SPECC1 Cytospin-B, Homo sapiens [Q5M775] (entries 1 to 292 of 584)

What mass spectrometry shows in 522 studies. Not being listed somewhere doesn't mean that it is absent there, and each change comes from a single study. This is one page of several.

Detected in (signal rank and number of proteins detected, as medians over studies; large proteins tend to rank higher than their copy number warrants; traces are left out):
• pelvis bone marrow; rank 490 of 5500 (1 study)
• JJN-3 cells; rank 790 of 8400 (1 study)
• head and neck squamous cell carcinoma tumor; rank 920 of 9200 (1 study)
• valve interstitial cells; rank 850 of 7600 (1 study)
• A549 cells (Homo sapiens with Simian adenovirus Y25 with Severe acute respiratory syndrome coronavirus 2); rank 850 of 6400 (1 study)
• kidney tubular epithelial cells; rank 1100 of 9200 (1 study)
• astrocytes; rank 920 of 5600 (1 study)
• platelets; rank 740 of 3500 (5 studies, 410 to 2100)
• blood platelets; rank 730 of 3200 (3 studies, 620 to 1200)
• iPSC-derived retinal pigment epithelium; rank 1100 of 7600 (1 study)
• ARPE-19 cells; rank 1100 of 6600 (2 studies, 290 to 1900)
• iPSC-derived astrocytes (Homo sapiens with JC polyomavirus); rank 1200 of 7600 (1 study)
• BT-549 cells; rank 1200 of 7200 (2 studies, 1100 to 1300)
• LM2 cells; rank 1200 of 7400 (1 study)
• blood serum; rank 540 of 1300 (1 study)
• HK-2 cells (Homo sapiens with Severe acute respiratory syndrome coronavirus 2); rank 980 of 4300 (1 study)
• NCI-H929 cells; rank 1400 of 8500 (1 study)
• BT-20 cells; rank 1400 of 8100 (1 study)
• cervical squamous cell carcinoma cells; rank 1200 of 6300 (1 study)
• luminal progenitor cells; rank 1200 of 5800 (1 study)
• circulating osteoprogenitor cells; rank 820 of 2900 (1 study)
• astrocytes (Homo sapiens with Severe acute respiratory syndrome coronavirus 2); rank 1200 of 5600 (1 study)
• A549-hACE2 cells (Homo sapiens with Severe acute respiratory syndrome coronavirus 2); rank 1300 of 6700 (1 study)
• urothelial cells (Homo sapiens with BK polyomavirus); rank 1400 of 7500 (1 study)
• renal proximal tubular epithelial cells (Homo sapiens with BK polyomavirus); rank 1400 of 7500 (1 study)
• renal proximal tubular epithelial cells; rank 1400 of 7500 (1 study)
• A549-hACE2 cells; rank 1300 of 6700 (1 study)
• MRC-5 cells; rank 1200 of 5900 (1 study)
• SNU-423 cells; rank 1300 of 6600 (1 study)
• urothelial cells; rank 1400 of 7500 (1 study)
• U251 cells; rank 1200 of 5400 (3 studies, 960 to 2000)
• embryoid bodies; rank 1400 of 7200 (1 study)
• A-498 cells; rank 1200 of 5300 (2 studies, 640 to 1800)
• MRC-5 cells (Homo sapiens with Simian adenovirus Y25 with Severe acute respiratory syndrome coronavirus 2); rank 1300 of 5900 (1 study)
• astrocytes (Homo sapiens with Human immunodeficiency virus 1 with Severe acute respiratory syndrome coronavirus 2); rank 1300 of 5600 (1 study)
• OCI-AML5 cells; rank 1400 of 5900 (1 study)
• K029A cells; rank 1400 of 6600 (1 study)
• TIG-3 cells; rank 1500 of 6700 (1 study)
• A549 cells (Homo sapiens with Severe acute respiratory syndrome coronavirus 2); rank 1400 of 6000 (2 studies, 1000 to 1800)
• cultured breast cell line; rank 1500 of 6900 (1 study)
• tumor; rank 1500 of 6200 (1 study)
• bone marrow plasma cells; rank 1500 of 5900 (1 study)
• pleura; rank 1500 of 5500 (1 study)
• OCI-AML2 cells; rank 1500 of 6100 (1 study)
• MCF7 and T47D cells; rank 1700 of 7400 (1 study)
• peripheral blood mononuclear cells; rank 1600 of 6300 (3 studies, 1000 to 2600)
• LNCaP AI cells; rank 1700 of 6700 (1 study)
• EBC-1 cells; rank 1400 of 5000 (2 studies, 1300 to 1500)
• MAST109 cells; rank 1900 of 8700 (1 study)
• CD34+ hematopoietic stem/progenitor cells; rank 1800 of 7000 (1 study)
• Hep3B2.1-7 cells; rank 1800 of 6600 (1 study)
• BeWo b30 cells; rank 1400 of 4000 (1 study)
• synovial membrane; rank 1800 of 7000 (1 study)
• N/TERT-1 keratinocytes; rank 1800 of 6900 (1 study)
• iPSC-derived neural cells; rank 2000 of 8300 (1 study)
• nasal mucosa; rank 1400 of 4000 (1 study)
• prefrontal cortex; rank 2100 of 8500 (1 study)
• skull bone marrow; rank 1500 of 4300 (1 study)
• HCCLM3 cells; rank 1700 of 5800 (1 study)
• RC-K8 cells; rank 2000 of 7800 (1 study)
• cancer cell lines; rank 2000 of 7300 (1 study)
• A549 cells (Homo sapiens with Human adenovirus C serotype 5); rank 1700 of 5600 (1 study)
• A549 cells; rank 1800 of 6300 (26 studies, middle half 1100 to 2700)
• CHME3 cells; rank 1400 of 3800 (1 study)
• KYSE-270 cells; rank 2100 of 8300 (1 study)
• CA1 region of hippocampus; rank 1700 of 5300 (1 study)
• SNU-387 cells; rank 1900 of 6300 (2 studies, 1000 to 2700)
• SK-OV-3 cells; rank 1500 of 3900 (1 study)
• femoral artery; rank 1400 of 3600 (1 study)
• SK-MEL-28 cells; rank 2500 of 11000 (1 study)
• SU.86.86 cells; rank 2200 of 7900 (1 study)
• foreskin fibroblasts; rank 2100 of 7200 (1 study)
• A549-ACE2 cells; rank 1900 of 6000 (2 studies, 1200 to 2600)
• mesenchymal stem cells; rank 2000 of 6900 (2 studies, 1300 to 2800)
• proximal tubular epithelial cells; rank 2000 of 6400 (1 study)
• glioblastoma stem cells; rank 1200 of 2500 (1 study)
• NCI-H1975 cells; rank 2200 of 7900 (1 study)
• gastric cancer cell lines; rank 2200 of 7500 (1 study)
• mesangial cells; rank 2100 of 6800 (1 study)
• Flp-In 293 cells; rank 2300 of 7700 (1 study)
• SKM-1 cells; rank 2000 of 6000 (1 study)
• THP-1 cells; rank 2000 of 6000 (6 studies, 1800 to 3400)
• ovarian clear cell carcinoma cells; rank 2100 of 6100 (1 study)
• anterior lens capsule; rank 1900 of 5500 (1 study)
• pancreatic tumor; rank 2400 of 8200 (2 studies, 2100 to 2700)
• testis; rank 2000 of 5700 (1 study)
• GAMG cells; rank 2200 of 7000 (2 studies, 2000 to 2400)
• fibroblasts (Homo sapiens with Murine respirovirus); rank 2300 of 7300 (1 study)
• RPE1 cells; rank 1800 of 4600 (3 studies, 1600 to 3100)
• KBM-7 cells; rank 2300 of 7500 (1 study)
• skin mast cells; rank 1400 of 2900 (1 study)
• osteoblasts; rank 2300 of 7100 (1 study)
• myoblasts (Homo sapiens with Zika virus); rank 1500 of 3300 (1 study)
• motor cortex; rank 1500 of 3000 (1 study)
• ChiPS4 cells; rank 1700 of 3900 (1 study)
• dentate gyrus; rank 1900 of 4900 (1 study)
• hTERT RPE-1 cells; rank 2400 of 7800 (2 studies, 1700 to 3100)
• 1BR3-hTERT cells; rank 2400 of 7400 (1 study)
• HaCaT cells; rank 2500 of 8400 (3 studies, 2300 to 5600)
• NCI-H1568 cells; rank 2300 of 7200 (1 study)
• iPSC-derived macrophages; rank 2400 of 7200 (2 studies, 2000 to 2700)
• A549 cells (Homo sapiens with Influenza B virus); rank 2000 of 5300 (1 study)
• retinal pigment epithelium; rank 2400 of 7100 (1 study)
• SW480 cells; rank 2500 of 7900 (5 studies, 1700 to 4400)
• skin-derived mast cells; rank 1800 of 4100 (1 study)
• MM.1S cells; rank 2200 of 6400 (6 studies, 1400 to 3000)
• RCC4 cells; rank 2300 of 6300 (1 study)
• adipose tissue mast cells; rank 1600 of 3000 (1 study)
• SIG-M5 cells; rank 2200 of 5800 (1 study)
• vertebra bone marrow; rank 2100 of 5400 (1 study)
• entorhinal cortex; rank 2000 of 4800 (1 study)
• LGG275 astrocytoma cells; rank 2100 of 5300 (1 study)
• cartilage chondrocytes; rank 1600 of 3100 (1 study)
• bone marrow mesenchymal stromal cells; rank 2200 of 5800 (1 study)
• metastatic pancreatic ductal adenocarcinoma tumor; rank 2400 of 7000 (1 study)
• glioblastoma cells; rank 2500 of 7200 (3 studies, 1200 to 2600)
• dorsolateral prefrontal cortex; rank 1600 of 2800 (1 study)
• iPSC-derived neuronal cells; rank 2600 of 7600 (1 study)
• hippocampus; rank 1900 of 4200 (3 studies, 1700 to 2200)
• colon goblet cells; rank 2400 of 6800 (1 study)
• low-grade serous ovarian carcinoma cell lines; rank 2200 of 5500 (1 study)
• HaCaT cells (Homo sapiens with Human alphaherpesvirus 1); rank 2300 of 5800 (1 study)
• podocytes; rank 1600 of 2900 (1 study)
• myoblasts; rank 1700 of 3400 (1 study)
• HMC3 cells; rank 2700 of 8100 (2 studies, 2600 to 2700)
• intermediate monocytes; rank 1900 of 4100 (1 study)
• HFFF2 cells (Homo sapiens with Human betaherpesvirus 5); rank 2500 of 6800 (1 study)
• giant cell tumor of bone cells; rank 2600 of 7000 (1 study)
• HEK293 Flp-In cells; rank 2800 of 8400 (1 study)
• fibroblasts (Homo sapiens with human cytomegalovirus); rank 2500 of 6600 (1 study)
• iPSC-derived microglia; rank 2500 of 6700 (2 studies, 1100 to 3900)
• U2OS cells; rank 2700 of 7600 (7 studies, 2400 to 4900)
• LM3 cells; rank 2300 of 5300 (1 study)
• SW620 cells; rank 2600 of 6800 (3 studies, 2300 to 4000)
• MIA PaCa-2 cells; rank 2600 of 7000 (3 studies, 2300 to 5000)
• bone marrow mesenchymal stem cells; rank 2600 of 7100 (1 study)
• leukemic stem/progenitor cells; rank 2800 of 7800 (1 study)
• stem cell-derived cerebral organoids; rank 2300 of 5600 (1 study)
• Calu-3 cells (Homo sapiens with Severe acute respiratory syndrome coronavirus 2); rank 2700 of 7400 (3 studies, 1800 to 4600)
• HFE145 cells; rank 1600 of 2400 (1 study)
• KGN cells; rank 2000 of 3800 (2 studies)
• mature monocyte-derived dendritic cells (Homo sapiens with human herpesvirus 1); rank 2000 of 3800 (1 study)
• SNU-C5 cells (Homo sapiens with Escherichia coli); rank 3100 of 9100 (1 study)
• 293T cells; rank 2800 of 7600 (1 study)
• bronchial epithelial cells (Homo sapiens with Severe acute respiratory syndrome-related coronavirus); rank 2400 of 5400 (1 study)
• mature monocyte-derived dendritic cells; rank 2000 of 3800 (1 study)
• monocyte-derived mature dendritic cells; rank 2000 of 3900 (1 study)
• HEK293T cells (Homo sapiens with Severe acute respiratory syndrome coronavirus 2); rank 2400 of 5200 (1 study)
• HFFF-TERT fibroblasts (Homo sapiens with Human betaherpesvirus 5); rank 2700 of 7000 (2 studies, 2500 to 2900)
• 293T cells (Homo sapiens with Severe acute respiratory syndrome coronavirus 2); rank 2800 of 7600 (1 study)
• A549 cells (Homo sapiens with Influenza A virus); rank 2800 of 7100 (4 studies, 1400 to 3600)
• OCI-AML3 cells; rank 2600 of 6000 (1 study)
• subcutaneous adipose tissue; rank 2300 of 4800 (2 studies, 1300 to 3300)
• SNU-C5 cells; rank 3000 of 8000 (1 study)
• bronchial epithelial cells; rank 2500 of 5500 (1 study)
• A549-ACE2 cells (Homo sapiens with Severe acute respiratory syndrome coronavirus 2); rank 2500 of 5700 (3 studies, 1200 to 3400)
• melanoma tumor; rank 1700 of 2700 (1 study)
• U-87 MG cells; rank 3000 of 7900 (2 studies, 2900 to 3100)
• SaOS-2 cells; rank 2800 of 7000 (1 study)
• EOL-1 cells; rank 2600 of 5900 (1 study)
• SW1990 cells; rank 2800 of 7000 (1 study)
• colorectal tumor; rank 3400 of 10000 (1 study)
• PANC-1 cells; rank 2900 of 7200 (4 studies, 2600 to 3200)
• MFM223 and MDA-MB-231 cells; rank 2800 of 6900 (1 study)
• cortical organoids; rank 2400 of 4900 (1 study)
• SUM159PT cells; rank 2900 of 7200 (1 study)
• epithelial cells; rank 1800 of 2900 (1 study)
• RERF-LC-KJ cells; rank 2000 of 3300 (1 study)
• MDA-MB-468 cells; rank 3200 of 8800 (2 studies, 3100 to 3300)
• MDA-MB-231 cells; rank 2700 of 6200 (17 studies, middle half 1900 to 3200)
• bronchial epithelial cells (Homo sapiens with Severe acute respiratory syndrome coronavirus 2); rank 2500 of 5400 (1 study)
• Caco-2 cells; rank 2700 of 6000 (4 studies, 2500 to 3200)
• NB4 cells; rank 2400 of 4900 (2 studies, 1400 to 3400)
• monocyte-derived mature dendritic cells (Homo sapiens with Human alphaherpesvirus 1); rank 2200 of 3900 (1 study)
• A431 cells; rank 3100 of 8000 (2 studies, 2600 to 3600)
• A549-ACE2 cells (Homo sapiens with Severe acute respiratory syndrome-related coronavirus); rank 2600 of 5700 (1 study)
• HT-1080 cells; rank 3200 of 8500 (2 studies, 3000 to 3400)
• white matter; rank 2500 of 5200 (2 studies, 2500 to 2600)
• bladder cancer cell lines; rank 2500 of 4900 (1 study)
• left ventricle; rank 2200 of 4000 (2 studies, 1500 to 2900)
• monocyte-derived mature dendritic cells (Homo sapiens with Human alphaherpesvirus 2); rank 2200 of 3900 (1 study)
• RPTEC/TERT1 cells; rank 2200 of 4000 (1 study)
• SET-2 cells; rank 2700 of 5900 (1 study)
• Huh7 cells (Homo sapiens with Severe acute respiratory syndrome coronavirus 2); rank 2700 of 5900 (2 studies, 2500 to 2900)
• osteosarcoma cells; rank 3000 of 7100 (1 study)
• HLE-B3 cells; rank 2400 of 4600 (1 study)
• DAOY cells; rank 3000 of 7000 (1 study)
• mature monocyte-derived dendritic cells (Homo sapiens with human herpesvirus 2); rank 2200 of 3800 (1 study)
• SiHa cells (Homo sapiens with Human papillomavirus type 16); rank 2200 of 3900 (1 study)
• THP-1 cells (Homo sapiens with Semliki Forest virus); rank 2500 of 4900 (1 study)
• glioma stem cells; rank 3300 of 8500 (2 studies, 2500 to 4100)
• D283 Med cells; rank 3500 of 9600 (1 study)
• temporal cortex; rank 2700 of 5300 (1 study)
• 22Rv1 cells; rank 2900 of 6200 (2 studies, 2500 to 3200)
• embryonic stem cells; rank 3100 of 7200 (5 studies, 2500 to 4900)
• WM239A cells; rank 3100 of 7200 (1 study)
• differentiated neural progenitor cells; rank 2800 of 5900 (1 study)
• Caco-2 cells (Homo sapiens with Severe acute respiratory syndrome coronavirus 2); rank 2600 of 5100 (4 studies, 1400 to 3000)
• MCF7 cells; rank 3000 of 6900 (13 studies, middle half 2600 to 3800)
• AML blasts; rank 2800 of 5800 (2 studies, 2700 to 2900)
• SCC-25 cells; rank 2100 of 3300 (1 study)
• C-28/I2 cells; rank 2300 of 3800 (1 study)
• dermal fibroblasts; rank 2800 of 5400 (2 studies, 2700 to 2800)
• brain; rank 2800 of 5700 (2 studies, 2500 to 3100)
• glioblastoma tumor; rank 2100 of 3100 (1 study)
• SEM cells; rank 3400 of 8100 (1 study)
• HGEK-16 gingival keratinocytes (Homo sapiens with Aggregatibacter aphrophilus); rank 2200 of 3300 (1 study)
• KCNR cells; rank 3500 of 8700 (1 study)
• 451Lu cells; rank 2400 of 4000 (1 study)
• mobilized peripheral blood CD34+ cells; rank 3400 of 8300 (1 study)
• SKOV3-IP1 cells; rank 3000 of 6300 (1 study)
• Mast97 cells; rank 3500 of 8700 (1 study)
• QBI-293 cells; rank 3200 of 7000 (1 study)
• Huh7 cells; rank 3300 of 7600 (7 studies, 2700 to 5100)
• trophectoderm-like cells; rank 3500 of 8600 (1 study)
• keratinocytes; rank 2500 of 4300 (3 studies, 1400 to 2800)
• perirhinal cortex; rank 2700 of 4900 (1 study)
• pancreatic neuroendocrine neoplasm; rank 3200 of 7000 (1 study)
• SK-MEL-2 cells; rank 3100 of 6600 (1 study)
• glioblastoma primary cells; rank 2200 of 3200 (1 study)
• A375 cells; rank 3300 of 7400 (4 studies, 470 to 5400)
• HSC-6 cells; rank 2200 of 3200 (1 study)
• 1321N1 cells; rank 4100 of 11000 (1 study)
• AML cells; rank 3000 of 5800 (4 studies, 1800 to 4300)
• iPSC-derived astrocytes; rank 3200 of 6800 (3 studies, 810 to 4600)
• cerebral cortex; rank 2900 of 5500 (4 studies, 2200 to 3600)
• induced hepatocytes; rank 3000 of 5900 (1 study)
• NCI-H2030 cells; rank 3000 of 5600 (2 studies, 2900 to 3000)
• OVCAR-3 cells; rank 3700 of 8700 (2 studies, 3300 to 4100)
• coronary artery smooth muscle cells; rank 2500 of 4000 (1 study)
• Hs 578T cells; rank 3000 of 5600 (2 studies, 2800 to 3100)
• HAP1 cells; rank 3400 of 7200 (8 studies, middle half 2700 to 4000)
• DKFZ-BT66 cells; rank 3000 of 5700 (1 study)
• fibroblasts; rank 3300 of 7000 (2 studies, 2400 to 4300)
• induced pluripotent stem cells; rank 3500 of 7800 (11 studies, middle half 2800 to 3900)
• colon organoids; rank 3400 of 7500 (1 study)
• HGEK-16 gingival keratinocytes (Homo sapiens with Aggregatibacter actinomycetemcomitans); rank 2300 of 3300 (1 study)
• HFFF2 cells; rank 3300 of 6700 (1 study)
• LS1034 cells; rank 3600 of 7900 (1 study)
• lentoid bodies; rank 3700 of 8700 (1 study)
• T-REx-293 cells; rank 3800 of 8900 (1 study)
• tonsil; rank 2800 of 5000 (1 study)
• PNT1A cells; rank 2900 of 5300 (1 study)
• melanoma; rank 3500 of 7400 (2 studies, 2100 to 4800)
• peripheral blood AML blasts; rank 3000 of 5500 (1 study)
• RS4;11 cells; rank 3100 of 5800 (1 study)
• organotypic epidermis; rank 3300 of 6700 (1 study)
• Mono-Mac-6 cells; rank 3200 of 6000 (1 study)
• peripheral blood leukemia cells; rank 3100 of 5600 (2 studies, 3000 to 3200)
• lung; rank 4100 of 9800 (2 studies, 2800 to 5400)
• NCI-H292 cells; rank 3200 of 6000 (1 study)
• Ishikawa cells; rank 3400 of 6800 (1 study)
• HEK293 cells; rank 3500 of 7100 (18 studies, middle half 3300 to 4000)
• premotor cortex; rank 2500 of 3700 (1 study)
• Calu-3 cells; rank 3600 of 7400 (2 studies, 2500 to 4600)
• QH cells; rank 2500 of 3500 (1 study)
• OE33 cells; rank 2500 of 3700 (1 study)
• MV4-11 cells; rank 3500 of 7000 (4 studies, 2100 to 4600)
• K562 cells; rank 3500 of 7100 (8 studies, middle half 3300 to 3900)
• monocyte-derived macrophages; rank 3200 of 5700 (4 studies, 2000 to 3800)
• ovarian tumor; rank 3300 of 6400 (1 study)
• HEK293T cells; rank 3600 of 7000 (20 studies, middle half 2700 to 4000)
• articular chondrocytes; rank 3600 of 7200 (1 study)
• HCT116 cells; rank 3500 of 6700 (13 studies, middle half 3000 to 3700)
• HepG2 cells; rank 3000 of 4800 (3 studies, 2300 to 5000)
• MM6 cells; rank 3300 of 5900 (1 study)
• MEL202 R625G-DEG cells; rank 3800 of 7900 (1 study)
• MCF10A cells; rank 3700 of 7400 (3 studies, 2400 to 5400)
• HUVEC-CS cells; rank 3300 of 5900 (1 study)
• thoracic aorta; rank 3500 of 6800 (1 study)
• LPS141 cells; rank 3500 of 6600 (1 study)
• Kasumi-1 cells; rank 2800 of 4200 (1 study)
• fibroblasts (Homo sapiens with Human betaherpesvirus 5); rank 3600 of 6900 (1 study)
• high-grade glioma; rank 2900 of 4600 (1 study)
• microglia; rank 3700 of 7200 (1 study)
• THP-1 macrophages (Homo sapiens with Vaccinia virus); rank 3700 of 7200 (1 study)
• iPSC-derived myoblasts; rank 3300 of 5700 (1 study)
• RPMI-8226 cells; rank 3400 of 6200 (2 studies, 1700 to 5200)
• SD-1 cells; rank 3300 of 5700 (1 study)
• synovial fibroblasts; rank 3400 of 6000 (1 study)
• neural progenitor cells; rank 3800 of 7500 (2 studies, 3400 to 4200)
• carotid atherosclerotic plaque; rank 2900 of 4400 (1 study)
• HEL92.1.7 cells; rank 3400 of 5800 (1 study)
• AC16 cells (Homo sapiens with Severe acute respiratory syndrome coronavirus 2); rank 2900 of 4400 (1 study)
• NALM-6 cells; rank 4000 of 8100 (1 study)
• SH-SY5Y cells; rank 4100 of 8700 (7 studies, 1500 to 5600)
• prostate cancer cells; rank 4000 of 8400 (2 studies, 2300 to 5800)
• BJ-5ta cells; rank 3500 of 6400 (1 study)
• T24 cells; rank 3900 of 7700 (2 studies, 2200 to 5600)
• Flp-In T-REx 293 cells; rank 4000 of 8300 (1 study)
• Ramos cells; rank 3700 of 6800 (1 study)
• NT2-D1 cells; rank 3100 of 4800 (1 study)